# Actinin alpha 1 (ACTN1) in Macaca mulatta

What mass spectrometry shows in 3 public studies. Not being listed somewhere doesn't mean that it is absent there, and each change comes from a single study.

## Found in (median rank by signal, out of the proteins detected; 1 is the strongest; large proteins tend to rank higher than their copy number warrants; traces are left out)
skeletal muscle  #22 of 2000 (1 study)
aortic arch  #37 of 4800 (1 study)
ileocecum  #45 of 5300 (1 study)
femoral artery  #48 of 3500 (1 study)
spleen  #71 of 6400 (1 study)
heart  #56 of 3300 (1 study)
adrenal gland  #94 of 7100 (1 study)
uterus  #79 of 4800 (1 study)
kidney  #100 of 5900 (1 study)
lung  #120 of 6200 (1 study)
pancreas  #250 of 5300 (1 study)
liver  #400 of 4900 (1 study)
dorsolateral prefrontal cortex  #300 of 1100 (1 study)
seminal plasma  #760 of 1600 (1 study)
primary visual cortex  #810 of 1200 (1 study)
entorhinal cortex  #860 of 1300 (1 study)